# Putative TrmH family tRNA/rRNA methyltransferase YacO (yacO) in Bacillus subtilis [Q06753]

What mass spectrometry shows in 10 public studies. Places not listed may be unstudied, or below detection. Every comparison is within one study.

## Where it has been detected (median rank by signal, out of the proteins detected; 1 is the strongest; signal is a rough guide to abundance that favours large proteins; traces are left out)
- pellicle biofilm | rank 740 of 2500 (1 study)
- cultured cells | rank 610 of 1700 (6 studies, 260 to 820)
- spores and germinating cells | rank 580 of 1500 (1 study)
- spores | rank 640 of 1300 (1 study)

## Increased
- 1 mM diamide for 1 h vs untreated control [cytosolic proteins of Bacillus subtilis 168 trp+ grown in Belitsky minimal medium]: 3.4× (n=3)

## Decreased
- 3% ethanol (60 min) vs untreated [Bacillus subtilis PY79 wild-type cells]: 1.6× (n=3)
- transition phase vs late exponential phase, wild type [Bacillus subtilis 168 cells grown in LB]: 1.5× (n=4)